## HISN2 (Histidine biosynthesis bifunctional protein hisIE, chloroplastic) in Arabidopsis thaliana

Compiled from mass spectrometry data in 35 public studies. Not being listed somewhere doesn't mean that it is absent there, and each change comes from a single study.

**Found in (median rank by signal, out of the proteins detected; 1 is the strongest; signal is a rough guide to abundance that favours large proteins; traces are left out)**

cultured cells — no. 1100 of 3500 (3 studies, 1000 to 1500)
root — no. 1900 of 7100 (4 studies, 820 to 2500)
leaf — no. 1500 of 3000 (3 studies, 1300 to 1800)
seed — no. 2500 of 7800 (1 study)
rosette — no. 1600 of 3100 (4 studies, 800 to 2200)
seedling — no. 2200 of 5000 (11 studies, middle half 1900 to 2600)
shoot — no. 2100 of 4400 (5 studies, 1300 to 2600)
whole plant — no. 2500 of 4600 (5 studies, 1700 to 3100)

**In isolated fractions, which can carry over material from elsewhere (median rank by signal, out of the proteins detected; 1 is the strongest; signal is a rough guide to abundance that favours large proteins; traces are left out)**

cell suspension culture, soluble fraction — no. 1100 of 6000 (1 study)

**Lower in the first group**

lincomycin vs untreated, in Col-0, in 6-day-old Arabidopsis thaliana Col-0 seedlings: 1.8-fold (n=3)

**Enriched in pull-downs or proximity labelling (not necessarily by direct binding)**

CASP1-TurboID vs plasma membrane TurboID (SYP122), in streptavidin pull-downs from roots of Arabidopsis thaliana seedlings fed biotin: 4.5-fold (n=3)